== PC P-18:0_16:0 ==

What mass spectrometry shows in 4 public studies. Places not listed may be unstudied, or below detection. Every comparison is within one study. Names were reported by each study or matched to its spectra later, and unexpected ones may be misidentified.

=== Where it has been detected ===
• right ventricle (Ovis aries) | 2 studies
• ear skin (Mus musculus) | 1 study
• liver (Mus musculus) | 1 study

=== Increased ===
• Spade vs wild type at 10 weeks — ear skin of mice at 10 weeks of age — 2.4x (n=3)